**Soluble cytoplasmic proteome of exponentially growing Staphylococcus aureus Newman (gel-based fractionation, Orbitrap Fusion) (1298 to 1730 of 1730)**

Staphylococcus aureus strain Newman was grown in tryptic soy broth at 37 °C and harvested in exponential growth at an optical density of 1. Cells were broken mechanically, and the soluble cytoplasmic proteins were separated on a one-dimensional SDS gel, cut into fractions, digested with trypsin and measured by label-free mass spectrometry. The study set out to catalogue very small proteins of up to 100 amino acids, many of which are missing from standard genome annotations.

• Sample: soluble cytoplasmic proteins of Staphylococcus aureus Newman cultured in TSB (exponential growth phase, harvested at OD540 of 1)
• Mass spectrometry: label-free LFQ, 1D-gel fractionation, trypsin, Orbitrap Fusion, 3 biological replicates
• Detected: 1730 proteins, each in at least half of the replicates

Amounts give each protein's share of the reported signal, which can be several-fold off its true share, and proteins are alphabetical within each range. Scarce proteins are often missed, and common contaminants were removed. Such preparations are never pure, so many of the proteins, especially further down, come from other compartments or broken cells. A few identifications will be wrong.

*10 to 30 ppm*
gene_or_accession	protein_name
gi|151220232	hypothetical protein NWMN_0020
gi|151220273	ornithine cyclodeaminase
gi|151220276	siderophore biosynthesis IucA family protein
gi|151220314	capsular polysaccharide synthesis enzyme O-acetyl transferase CapH
gi|151220332	hypothetical protein NWMN_0120
gi|151220343	isochorismatase
gi|151220380	3-hydroxyacyl-CoA dehydrogenase FadB-like protein
gi|151220417	ribose transcriptional repressor RbsR
gi|151220421	choloylglycine hydrolase family protein
gi|151220463	ABC transporter ATP-binding protein
gi|151220470	hypothetical protein NWMN_0258
gi|151220512	hypothetical protein NWMN_0300
gi|151220553	hypothetical protein NWMN_0341
gi|151220636	cysteine synthase
gi|151220659	hypothetical protein NWMN_0447
gi|151220697	UvrB/UvrC motif-containing protein
gi|151220705	hypothetical protein NWMN_0493
gi|151220761	hypothetical protein NWMN_0549
gi|151220815	ABC transporter ATP-binding protein
gi|151220836	lipase/esterase LipA
gi|151220841	hypothetical protein NWMN_0629
gi|151220862	hypothetical protein NWMN_0650
gi|151220864	undecaprenyl pyrophosphate phosphatase
gi|151220885	hypothetical protein NWMN_0673
gi|151220892	6-pyruvoyl tetrahydropterin synthase
gi|151220918	hypothetical protein NWMN_0706
gi|151220959	preprotein translocase subunit SecG
gi|151220991	hypothetical protein NWMN_0779
gi|151221007	hypothetical protein NWMN_0795
gi|151221034	monovalent cation/H+ antiporter subunit A
gi|151221037	hypothetical protein NWMN_0825
gi|151221164	cytochrome D ubiquinol oxidase, subunit I
gi|151221176	hypothetical protein NWMN_0964
gi|151221180	spermidine/putrescine ABC transporter binding protein
gi|151221195	hypothetical protein NWMN_0983
gi|151221205	hypothetical protein NWMN_0993
gi|151221286	hypothetical protein NWMN_1074
gi|151221312	hypothetical protein NWMN_1100
gi|151221428	glutamine synthetase repressor
gi|151221431	hypothetical protein NWMN_1219
gi|151221450	hypothetical protein NWMN_1238
gi|151221451	aspartate kinase
gi|151221489	prephenate dehydrogenase
gi|151221497	tryptophan synthase subunit alpha
gi|151221500	hypothetical protein NWMN_1288
gi|151221508	phosphate transport system regulatory protein PhoU
gi|151221528	hypothetical protein NWMN_1316
gi|151221543	acetyltransferase, GNAT family protein
gi|151221553	hypothetical protein NWMN_1341
gi|151221564	hypothetical protein NWMN_1352
gi|151221627	maltose operon transcriptional repressor
gi|151221665	5-formyltetrahydrofolate cyclo-ligase
gi|151221669	zinc-specific metalloregulatory protein
gi|151221683	cytidine deaminase
gi|151221801	D-serine/D-alanine/glycine transporter
gi|151221854	hypothetical protein NWMN_1642
gi|151221859	polysaccharide biosynthesis protein
gi|151221866	hypothetical protein NWMN_1654
gi|151221870	proline dehydrogenase
gi|151221901	hypothetical protein NWMN_1689
gi|151221923	lantibiotic immunity protein F
gi|151221950	hypothetical protein NWMN_1738
gi|151221953	sensor histidine kinase
gi|151221960	hypothetical protein NWMN_1748
gi|151221961	glutamine transport ATP-binding protein
gi|151221970	ABC transporter ATP-binding protein
gi|151221972	A/G-specific adenine glycosylase
gi|151221980	hypothetical protein NWMN_1768
gi|151222017	hypothetical protein NWMN_1805
gi|151222021	hypothetical protein NWMN_1809
gi|151222035	sensor histidine kinase VraS
gi|151222089	chemotaxis-inhibiting protein CHIPS
gi|151222129	hypothetical protein NWMN_1917
gi|151222136	hypothetical protein NWMN_1924
gi|151222161	sucrose operon repressor
gi|151222190	hypothetical protein NWMN_1978
gi|151222231	low molecular weight protein-tyrosine-phosphatase
gi|151222233	modification methylase HemK family protein
gi|151222239	hypothetical protein NWMN_2027
gi|151222261	zinc and cobalt transport repressor protein
gi|151222304	hypothetical protein NWMN_2092
gi|151222315	hypothetical protein NWMN_2103
gi|151222335	cobalt transporter ATP-binding subunit
gi|151222379	hypothetical protein NWMN_2167
gi|151222393	acetyltransferase, GNAT family protein
gi|151222445	LysR family regulatory protein
gi|151222464	hypothetical protein NWMN_2252
gi|151222493	transcriptional regulator AraC family protein
gi|151222528	cation efflux family protein
gi|151222546	hypothetical protein NWMN_2334
gi|151222596	hypothetical protein NWMN_2384
gi|151222759	glycosyl transferase, group 1 family protein
gi|151222804	2-oxoglutarate/malate translocator
igr1595	

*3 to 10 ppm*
gene_or_accession	name
gi|151220243	hypothetical protein NWMN_0031
gi|151220249	hypothetical protein NWMN_0037
gi|151220262	myosin-cross-reactive antigen
gi|151220274	siderophore biosynthesis IucC family protein
gi|151220282	hypothetical protein NWMN_0070
gi|151220309	capsular polysaccharide synthesis enzyme CapC
gi|151220318	capsular polysaccharide biosynthesis protein glycosyltransferase CapL
gi|151220323	heme-degrading monooxygenase IsdI
gi|151220342	branched-chain amino acid transport system II carrier protein
gi|151220346	hypothetical protein NWMN_0134
gi|151220352	hypothetical protein NWMN_0140
gi|151220373	hypothetical protein NWMN_0161
gi|151220378	staphylocoagulase precursor
gi|151220381	acyl-CoA dehydrogenase FadD-like protein
gi|151220382	acyl-CoA synthetase FadE-like protein
gi|151220398	zinc-containing alcohol dehydrogenase
gi|151220406	autolysin sensor histidine kinase
gi|151220410	transcriptional regulator, GntR family protein
gi|151220413	hypothetical protein NWMN_0201
gi|151220434	hypothetical protein NWMN_0222
gi|151220450	hypothetical protein NWMN_0238
gi|151220469	N-acetylneuraminate lyase
gi|151220480	phage anti-repressor protein
gi|151220528	hypothetical protein NWMN_0316
gi|151220538	MarR family regulatory protein
gi|151220542	glyoxalase family protein
gi|151220577	hypothetical protein NWMN_0365
gi|151220594	hypothetical protein NWMN_0382
gi|151220629	cobalamin synthesis protein
gi|151220642	hypothetical protein NWMN_0430
gi|151220644	hypothetical protein NWMN_0432
gi|151220647	transcription activator of glutamate synthase operon
gi|151220650	PTS system, trehalose-specific IIBC component
gi|151220657	hypothetical protein NWMN_0445
gi|151220662	DNA replication intiation control protein YabA
gi|151220732	hypothetical protein NWMN_0520
gi|151220736	Ser-Asp rich fibrinogen/bone sialoprotein-binding protein sdrD
gi|151220750	long chain fatty acid CoA ligase vraA
gi|151220764	lipoate-protein ligase A protein
gi|151220770	hypothetical protein NWMN_0558
gi|151220790	hypothetical protein NWMN_0578
gi|151220820	teichoic acid ABC transporter permease
gi|151220834	hypothetical protein NWMN_0622
gi|151220848	AraC family transcription regulator
gi|151220851	hypothetical protein NWMN_0639
gi|151220860	hypothetical protein NWMN_0648
gi|151220865	ABC transporter ATP-binding MsbA family protein
gi|151220866	ABC transporter ATP-binding MsbA family protein
gi|151220875	hypothetical protein NWMN_0663
gi|151220878	hypothetical protein NWMN_0666
gi|151220927	GGDEF domain-containing protein
gi|151220941	prolipoprotein diacylglyceryl transferase
gi|151220964	hypothetical protein NWMN_0752
gi|151220965	hypothetical protein NWMN_0753
gi|151220969	secreted von Willebrand factor-binding protein precursor
gi|151220975	hypothetical protein NWMN_0763
gi|151221026	hypothetical protein NWMN_0814
gi|151221028	putative monovalent cation/H+ antiporter subunit G
gi|151221030	putative monovalent cation/H+ antiporter subunit E
gi|151221043	argininosuccinate lyase
gi|151221047	type-I signal peptidase A component
gi|151221069	oligopeptide ABC transporter permease
gi|151221085	hypothetical protein NWMN_0873
gi|151221090	RNA pseudouridylate synthase
gi|151221135	acetyltransferase, GNAT family protein
gi|151221158	hypothetical protein NWMN_0946
gi|151221198	hypothetical protein NWMN_0986
gi|151221210	hypothetical protein NWMN_0998
gi|151221211	hypothetical protein NWMN_0999
gi|151221237	phage major tail protein
gi|151221254	iron-regulated cell surface protein
gi|151221272	succinate dehydrogenase cytochrome b558 subunit
gi|151221291	carbamate kinase
gi|151221302	cell division protein
gi|151221322	uracil permease
gi|151221330	hypothetical protein NWMN_1118
gi|151221337	peptide deformylase
gi|151221358	putative DNA-binding protein
gi|151221364	hypothetical protein NWMN_1152
gi|151221374	tyrosine recombinase xerC
gi|151221403	transcriptional regulator Cro/CI family protein
gi|151221404	CDP-diacylglycerol-glycerol-3-phosphate 3-phosphatidyltransferase
gi|151221419	glycerol uptake facilitator protein
gi|151221432	hypothetical protein NWMN_1220
gi|151221462	hypothetical protein NWMN_1250
gi|151221493	anthranilate phosphoribosyltransferase
gi|151221495	N-(5-phosphoribosyl)anthranilate isomerase
gi|151221503	oligopeptide transporter ATPase
gi|151221522	alanine racemase 2
gi|151221569	hypothetical protein NWMN_1357
gi|151221574	hypothetical protein NWMN_1362
gi|151221602	hypothetical protein NWMN_1390
gi|151221610	hypothetical protein NWMN_1398
gi|151221621	short-chain oxidoreductase family protein
gi|151221681	DNA repair protein RecO
gi|151221697	heat-inducible transcription repressor
gi|151221716	hypothetical protein NWMN_1504
gi|151221720	acetyl-CoA carboxylase, biotin carboxyl carrier protein
gi|151221728	hypothetical protein NWMN_1516
gi|151221739	hypothetical protein NWMN_1527
gi|151221787	lysine-specific permease
gi|151221797	sensory box histidine kinase PhoR
gi|151221830	hypothetical protein NWMN_1618
gi|151221835	glycosyl transferase family protein
gi|151221839	acetoin utilization protein
gi|151221867	accessory regulator Rot
gi|151221896	hypothetical protein NWMN_1684
gi|151221904	hypothetical protein NWMN_1692
gi|151221939	hypothetical protein NWMN_1727
gi|151221962	extracellular glutamine-binding protein
gi|151221963	phosphotransferase system, EIIC
gi|151221969	hypothetical protein NWMN_1757
gi|151221995	phage major tail protein
gi|151222000	hypothetical protein NWMN_1788
gi|151222002	hypothetical protein NWMN_1790
gi|151222003	phage head morphogenesis protein
gi|151222007	phage transcriptional activator RinA
gi|151222008	hypothetical protein NWMN_1796
gi|151222010	hypothetical protein NWMN_1798
gi|151222023	phage anti-repressor
gi|151222036	hypothetical protein NWMN_1824
gi|151222040	hypothetical protein NWMN_1828
gi|151222045	DNA polymerase IV
gi|151222051	aspartyl/glutamyl-tRNA amidotransferase subunit C
gi|151222060	hypothetical protein NWMN_1848
gi|151222075	hypothetical protein NWMN_1863
gi|151222077	hypothetical protein NWMN_1865
gi|151222078	hypothetical protein NWMN_1866
gi|151222157	accessory gene regulator protein C
gi|151222172	dihydroxy-acid dehydratase
gi|151222173	acetolactate synthase large subunit
gi|151222175	2-isopropylmalate synthase
gi|151222176	3-isopropylmalate dehydrogenase
gi|151222186	PemK family DNA-binding protein
gi|151222189	hypothetical protein NWMN_1977
gi|151222191	hypothetical protein NWMN_1979
gi|151222200	cell division protein
gi|151222211	hypothetical protein NWMN_1999
gi|151222230	hypothetical protein NWMN_2018
gi|151222267	ABC transporter ATP-binding protein
gi|151222308	tagatose 1,6-diphosphate aldolase
gi|151222402	urease subunit alpha
gi|151222403	urease accessory protein UreE
gi|151222419	N-acetylmuramoyl-L-alanine amidase
gi|151222436	PTS system, alpha-glucoside-specific IIBC component
gi|151222439	Na+/H+ antiporter family protein
gi|151222443	imidazolonepropionase
gi|151222453	hypothetical protein NWMN_2241
gi|151222454	ABC transporter ATP-binding protein
gi|151222460	CorA-like Mg2+ transporter protein
gi|151222461	hypothetical protein NWMN_2249
gi|151222469	teicoplanin resistance associated protein A
gi|151222475	DNA-binding response regulator
gi|151222476	sensor histidine kinase
gi|151222502	MerR family regulatory protein
gi|151222505	hypothetical protein NWMN_2293
gi|151222512	assimilatory nitrite reductase
gi|151222514	acetyltransferase, GNAT family protein
gi|151222532	gamma hemolysin, component B
gi|151222536	biotin synthase
gi|151222537	adenosylmethionine-8-amino-7-oxononanoate aminotransferase
gi|151222548	hypothetical protein NWMN_2336
gi|151222550	Na+/H+ antiporter family protein
gi|151222551	hypothetical protein NWMN_2339
gi|151222552	fmtA-like beta-lactam resistance protein
gi|151222557	glycine betaine/carnitine/choline ABC transporter
gi|151222568	hypothetical protein NWMN_2356
gi|151222577	hypothetical protein NWMN_2365
gi|151222578	hypothetical protein NWMN_2366
gi|151222597	hypothetical protein NWMN_2385
gi|151222615	gluconate operon transcriptional repressor
gi|151222623	transcriptional regulator MarR family protein
gi|151222628	phospholipase/carboxylesterase family protein
gi|151222629	hypothetical protein NWMN_2417
gi|151222631	acetyltransferase, GNAT family protein
gi|151222648	hypothetical protein NWMN_2436
gi|151222663	MmpL efflux pump
gi|151222674	squalene desaturase
gi|151222676	phytoene dehydrogenase
gi|151222688	hypothetical protein NWMN_2476
gi|151222727	anaerobic ribonucleoside triphosphate reductase
gi|151222731	glutathione peroxidase
gi|151222734	ABC transporter ATP-binding protein
gi|151222735	susceptibility-associated sensor histidine kinase
gi|151222737	hypothetical protein NWMN_2525
gi|151222746	arginine deiminase
gi|151222752	PTS system, fructose-specific IIABC component
gi|151222763	accessory secretory protein Asp1
gi|151222766	hypothetical protein NWMN_2554
gi|151222771	methionine sulfoxide reductase A
gi|151222772	acetyltransferase, GNAT family protein
gi|151222794	ABC transporter ATP-binding protein
gi|151222800	pyrrolidone-carboxylate peptidase
gi|151222802	transcriptional regulator PadR-like family protein
gi|151222814	hypothetical protein NWMN_2602
gi|151222825	ribonuclease P

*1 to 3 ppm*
id	protein_name
gi|151220223	hypothetical protein NWMN_0011
gi|151220239	hypothetical protein NWMN_0027
gi|151220248	hypothetical protein NWMN_0036
gi|151220258	hypothetical protein NWMN_0046
gi|151220279	diaminopimelate decarboxylase
gi|151220310	polysaccharide biosynthesis protein CapD
gi|151220347	N-acetylmuramic acid-6-phosphate etherase
gi|151220348	sucrose-specific PTS transporter IIBC component protein
gi|151220363	hypothetical protein NWMN_0151
gi|151220364	hypothetical protein NWMN_0152
gi|151220376	hypothetical protein NWMN_0164
gi|151220395	sorbitol dehydrogenase
gi|151220411	PTS system, IIA component
gi|151220422	peptidoglycan hydrolase
gi|151220430	staphyloxanthin biosynthesis protein
gi|151220435	hypothetical protein NWMN_0223
gi|151220440	hypothetical protein NWMN_0228
gi|151220451	hypothetical protein NWMN_0239
gi|151220475	integrase
gi|151220502	phage portal protein
gi|151220505	hypothetical protein NWMN_0293
gi|151220537	hypothetical protein NWMN_0325
gi|151220545	hypothetical protein NWMN_0333
gi|151220556	hypothetical protein NWMN_0344
gi|151220561	bifunctional homocysteine S-methyltransferase/5,10-methylenetetrahydrofolate reductase
gi|151220613	hypothetical protein NWMN_0401
gi|151220627	hypothetical protein NWMN_0415
gi|151220638	ABC transporter ATP-binding protein, partial
gi|151220652	trehalose operon repressor
gi|151220735	Ser-Asp rich fibrinogen/bone sialoprotein-binding protein SdrC
gi|151220748	hypothetical protein NWMN_0536
gi|151220752	hypothetical protein NWMN_0540
gi|151220798	hypothetical protein NWMN_0586
gi|151220805	putative monovalent cation/H+ antiporter subunit A
gi|151220827	hypothetical protein NWMN_0615
gi|151220843	ABC-type transport system permease component VraG
gi|151220846	secretory antigen SsaA-like protein
gi|151220926	hypothetical protein NWMN_0714
gi|151221032	putative monovalent cation/H+ antiporter subunit C
gi|151221058	LysR family regulatory protein
gi|151221068	oligopeptide transport system permease
gi|151221133	ATL autolysin transcriptional regulator
gi|151221136	hypothetical protein NWMN_0924
gi|151221157	hypothetical protein NWMN_0945
gi|151221165	cytochrome D ubiquinol oxidase, subunit II
gi|151221189	hypothetical protein NWMN_0977
gi|151221248	phage tail fiber
gi|151221256	iron compound ABC transporter
gi|151221259	heme-degrading monooxygenase IsdG
gi|151221265	hypothetical protein NWMN_1053
gi|151221289	superantigen-like protein
gi|151221414	hypothetical protein NWMN_1202
gi|151221457	amino acid permease
gi|151221492	anthranilate synthase component II
gi|151221512	phosphate ABC transporter phosphate-binding protein PstS
gi|151221516	aspartate kinase
gi|151221535	hypothetical protein NWMN_1323
gi|151221631	hypothetical protein NWMN_1419
gi|151221642	hypothetical protein NWMN_1430
gi|151221662	hypothetical protein NWMN_1450
gi|151221764	hypothetical protein NWMN_1552
gi|151221827	osmotic stress-related protein
gi|151221878	arsenate reductase
gi|151221927	lantibiotic biosynthesis protein
gi|151221989	hypothetical protein NWMN_1777
gi|151221994	hypothetical protein NWMN_1782
gi|151221999	hypothetical protein NWMN_1787
gi|151222011	hypothetical protein NWMN_1799
gi|151222016	hypothetical protein NWMN_1804
gi|151222076	hypothetical protein NWMN_1864
gi|151222108	phage major capsid protein
gi|151222143	iron compound ABC transporter iron compound-binding protein
gi|151222152	SdrH protein
gi|151222167	MutS domain-containing protein
gi|151222177	isopropylmalate isomerase large subunit
gi|151222188	4-phosphopantetheinyl transferase
gi|151222196	KDP operon transcriptional regulatory protein
gi|151222203	hypothetical protein NWMN_1991
gi|151222310	galactose-6-phosphate isomerase subunit LacB
gi|151222311	galactose-6-phosphate isomerase subunit LacA
gi|151222319	M23/M37 peptidase domain-containing protein
gi|151222382	molybdopterin synthase small subunit
gi|151222401	urease subunit beta
gi|151222406	urease accessory protein UreD
gi|151222414	hypothetical protein NWMN_2202
gi|151222477	hypothetical protein NWMN_2265
gi|151222480	L-lactate permease 2
gi|151222485	acetyltransferase, GNAT family protein
gi|151222488	hypothetical protein NWMN_2276
gi|151222489	transcriptional regulator TetR family protein
gi|151222496	proton/sodium-glutamate symporter
gi|151222519	addiction module toxin Txe/YoeB family protein
gi|151222531	gamma-hemolysin component C
gi|151222535	8-amino-7-oxononanoate synthase
gi|151222538	dethiobiotin synthase
gi|151222647	hypothetical protein NWMN_2435
gi|151222655	secretory antigen SsaA-like protein
gi|151222678	secretory antigen precursor SsaA-like protein
gi|151222743	carbamate kinase
gi|151222782	bifunctional phosphoribosyl-AMP cyclohydrolase/phosphoribosyl-ATP pyrophosphatase
gi|151222787	histidinol-phosphate aminotransferase
gi|151222818	hypothetical protein NWMN_2606

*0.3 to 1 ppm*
gene_or_accession	name
gi|151220260	hypothetical protein NWMN_0048
gi|151220280	hypothetical protein NWMN_0068
gi|151220340	N-acetyl-gamma-glutamyl-phosphate reductase
gi|151220379	acetyl-CoA acetyltransferase-like protein
gi|151220393	hypothetical protein NWMN_0181
gi|151220448	hypothetical protein NWMN_0236
gi|151220466	hypothetical protein NWMN_0254
gi|151220519	hypothetical protein NWMN_0307
gi|151220626	hypothetical protein NWMN_0414
gi|151220837	hypothetical protein NWMN_0625
gi|151221063	truncated MHC class II analog protein, partial
gi|151221120	hypothetical protein NWMN_0908
gi|151221129	cysteine protease precursor
gi|151221253	iron-regulated heme-iron binding protein IsdA
gi|151221285	alpha-hemolysin precursor
gi|151221554	hypothetical protein NWMN_1342
gi|151221557	hypothetical protein NWMN_1345
gi|151221570	hypothetical protein NWMN_1358
gi|151221608	hypothetical protein NWMN_1396
gi|151221840	acetoin utilization protein AcuC
gi|151221974	hypothetical protein NWMN_1762
gi|151221985	phage N-acetylglucosamidase
gi|151221990	hypothetical protein NWMN_1778
gi|151222030	hypothetical protein NWMN_1818
gi|151222201	hypothetical protein NWMN_1989
gi|151222273	methicillin resistance determinant FmtB protein
gi|151222465	drug resistance transporter EmrB/QacA subfamily protein
gi|151222558	amino acid ABC transporter permease
gi|151222609	fibronectin binding protein B precursor, partial
gi|151222636	ABC transporter ATP-binding protein
gi|151222651	hypothetical protein NWMN_2439
gi|151222670	heavy metal-binding protein
gi|151222762	hypothetical protein NWMN_2550
gi|151222786	imidazoleglycerol-phosphate dehydratase
gi|151222792	hypothetical protein NWMN_2580
gi|151222796	hypothetical protein NWMN_2584
igr1048	

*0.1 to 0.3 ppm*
gene_or_accession	description
gi|151220383	acetyl-CoA/acetoacetyl-CoA transferase
gi|151222307	PTS system, lactose-specific IIA component
gi|151222508	nitrate reductase beta chain
gi|151222530	gamma-hemolysin component A